PE P-18:1_22:6

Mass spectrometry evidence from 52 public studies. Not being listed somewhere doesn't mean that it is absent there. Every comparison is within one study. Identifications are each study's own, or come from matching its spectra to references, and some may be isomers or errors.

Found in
• liver (Mus musculus)  5 studies
• blood plasma (Homo sapiens)  4 studies
• brain (Mus musculus)  3 studies
• blood plasma (Mus musculus)  3 studies
• HEK293 cells (Homo sapiens)  2 studies
• iPSC-derived microglia (Homo sapiens)  2 studies
• heart (Mus musculus)  2 studies
• bone marrow-derived macrophages (Mus musculus)  2 studies
• CD8+ T cells (Mus musculus)  2 studies
• right ventricle (Ovis aries)  2 studies
• 1771 cells (Canis lupus familiaris)  1 study
• 17CM98 cells (Canis lupus familiaris)  1 study
• Abram cells (Canis lupus familiaris)  1 study
• Angus cells (Canis lupus familiaris)  1 study
• Bliley cells (Canis lupus familiaris)  1 study
• C2 cells (Canis lupus familiaris)  1 study
• CML10C2 cells (Canis lupus familiaris)  1 study
• CML6M cells (Canis lupus familiaris)  1 study
• CMT12 cells (Canis lupus familiaris)  1 study
• CMT27 cells (Canis lupus familiaris)  1 study
• CTAC cells (Canis lupus familiaris)  1 study
• Cindy-HSA cells (Canis lupus familiaris)  1 study
• D17 cells (Canis lupus familiaris)  1 study
• DH82 cells (Canis lupus familiaris)  1 study
• Den-HSA cells (Canis lupus familiaris)  1 study
• Gracie cells (Canis lupus familiaris)  1 study
• HMPOS cells (Canis lupus familiaris)  1 study
• Jones cells (Canis lupus familiaris)  1 study
• Kinsey cells (Canis lupus familiaris)  1 study
• McKinley cells (Canis lupus familiaris)  1 study
• Moresco cells (Canis lupus familiaris)  1 study
• Nike cells (Canis lupus familiaris)  1 study
• OS24 cells (Canis lupus familiaris)  1 study
• OSA8 cells (Canis lupus familiaris)  1 study
• PARKS cells (Canis lupus familiaris)  1 study
• SB cells (Canis lupus familiaris)  1 study
• STSA-1 cells (Canis lupus familiaris)  1 study
• Tyler1 cells (Canis lupus familiaris)  1 study
• Tyler2 cells (Canis lupus familiaris)  1 study
• Yamane cells (Canis lupus familiaris)  1 study
• skeletal muscle (Danio rerio)  1 study
• dried blood spots (Homo sapiens)  1 study
• blood serum (Homo sapiens)  1 study
• dedifferentiated liposarcoma cells (Homo sapiens)  1 study
• subcutaneous adipose tissue (Homo sapiens)  1 study
• visceral adipose tissue (Homo sapiens)  1 study
• superior frontal grey matter (Homo sapiens)  1 study
• superior frontal white matter (Homo sapiens)  1 study
• superior parietal grey matter (Homo sapiens)  1 study
• superior parietal white matter (Homo sapiens)  1 study
• A375 cells (Homo sapiens)  1 study
• hippocampus (Homo sapiens)  1 study
• HCT116 spheroids (Homo sapiens)  1 study
• HT-29 spheroids (Homo sapiens)  1 study
• U2OS cells (Homo sapiens)  1 study
• MCF-7 cells (Homo sapiens)  1 study
• T-47D cells (Homo sapiens)  1 study
• A549 cells (Homo sapiens)  1 study
• MIA PaCa-2 cells (Homo sapiens)  1 study
• temporal cortex (Brodmann area 38) (Homo sapiens)  1 study
• HAP1 cells (Homo sapiens)  1 study
• dorsolateral prefrontal cortex (Homo sapiens)  1 study
• HT-1080 cells (Homo sapiens)  1 study
• microglia (Homo sapiens)  1 study
• C2C12 cells (Mus musculus)  1 study
• adrenal gland (Mus musculus)  1 study
• brown adipose tissue (Mus musculus)  1 study
• ear skin (Mus musculus)  1 study
• eye (Mus musculus)  1 study
• kidney (Mus musculus)  1 study
• skeletal muscle (Mus musculus)  1 study
• small intestine (Mus musculus)  1 study
• testis (Mus musculus)  1 study
• white adipose tissue (Mus musculus)  1 study
• embryonic fibroblasts (Mus musculus)  1 study
• lung airways (Mus musculus)  1 study
• inguinal adipose tissue (Mus musculus)  1 study
• perigonadal adipose tissue (Mus musculus)  1 study
• heart ventricle (Mus musculus)  1 study
• liver tumor (Mus musculus)  1 study
• pancreatic tumor cancer cells (Mus musculus)  1 study
• blood serum (Mus musculus)  1 study
• feces (Mus musculus)  1 study
• cerebrum (Mus musculus)  1 study
• microglia (Mus musculus)  1 study
• cortex (Mus musculus)  1 study
• spleen (Myotis lucifugus)  1 study
• spleen (Myotis lucifugus with Pseudogymnoascus destructans)  1 study
• white adipose tissue (Myotis lucifugus)  1 study

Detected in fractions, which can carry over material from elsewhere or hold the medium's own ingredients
• skeletal muscle, mitochondria (Homo sapiens)  1 study
• heart, mitochondria (Mus musculus)  1 study
• kidney cortex, mitochondria (Rattus norvegicus)  1 study

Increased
• adipose tissue of wild-caught male Mozambique tilapia from Loskop Dam | pansteatitis vs healthy, in males | 3.5x (n=9)
• blood plasma of 26-week-old female mice | alkylglycerol diet vs standard chow, in dilated cardiomyopathy | 3x (n=7)
• blood plasma of 26-week-old female mice | alkylglycerol diet vs standard chow, in non-transgenic mice | 2x (n=11)
• blood plasma of 26-week-old male mice | alkylglycerol diet vs standard chow, in dilated cardiomyopathy | 3x (n=8)
• bone marrow-derived macrophages from male C57BL/6J mice | TLR3 ligand (48 h) vs untreated | 1.6x (n=4)
• bone marrow-derived macrophages from male C57BL/6J mice | TLR3 ligand (48 h) vs no ligand, both preloaded with acetylated LDL | 1.6x (n=4)
• bone marrow-derived macrophages differentiated in culture from C57BL/6J mice | TLR3 ligand (24 h) vs untreated | 1.5x (n=4)
• bone marrow-derived macrophages differentiated in culture from C57BL/6J mice | TLR7 ligand (48 h) vs untreated | 1.7x (n=4)
• bone marrow-derived macrophages from C57BL/6J mice | TLR2 ligand (48 h) vs untreated, TRIF knockout | 1.6x (n=4)
• bone marrow-derived macrophages from C57BL/6J mice | TLR2 ligand (48 h) vs untreated | 1.5x (n=4)
• bone marrow-derived macrophages from C57BL/6J mice | TLR3 ligand (48 h) vs untreated | 1.5x (n=4)
• bone marrow-derived macrophages from C57BL/6J mice | TLR7 ligand (48 h) vs untreated | 1.5x (n=4)
• bone marrow-derived macrophages from C57BL/6J mice, wild-type | interferon-gamma vs untreated | 1.7x (n=4)
• bone marrow-derived macrophages from C57BL/6J mice, wild-type | TLR3 ligand vs untreated | 1.6x (n=4)
• liver of adult male mice | chronic 10% CCl4 vs olive oil control | 1.6x (n=6)
• human MCF-7 breast cancer cells | giredestrant (7 days) vs DMSO | 2.1x (n=4)
• human MCF-7 breast cancer cells | giredestrant (14 days) vs DMSO | 2.3x (n=4)
• human MCF-7 breast cancer cells | giredestrant (1 nM, 7 days) vs DMSO | 3.2x (n=4)
• human MCF-7 breast cancer cells | giredestrant plus palbociclib (7 days) vs DMSO | 3.6x (n=4)

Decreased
• human A549 lung cancer cells with doxycycline-inducible NRF2 shRNA and rescue construct | full-length NRF2 vs luciferase construct, both with doxycycline | 1.7x (n=4)
• serum of female C57BL/6J mice bearing subcutaneous tumors | low-fiber purified diet vs chow, both with anti-PD-1 | 1.6x (n=8)
• bone marrow-derived macrophages from male C57BL/6J mice | TLR4 ligand (48 h) vs no ligand, both preloaded with acetylated LDL | 1.7x (n=4)
• bone marrow-derived macrophages from C57BL/6J mice, IFNAR knockout | TLR4 ligand plus interferon-gamma vs untreated, in IFNAR knockout cells | 1.8x (n=4)
• dried blood spots from older men | diabetes vs non-diabetic controls | 2.2x (n=5)
• ventricles of approximately 20-week-old female FVB/N mice | dnPI3K transgene (homozygous) vs non-transgenic, females | 1.8x (n=11)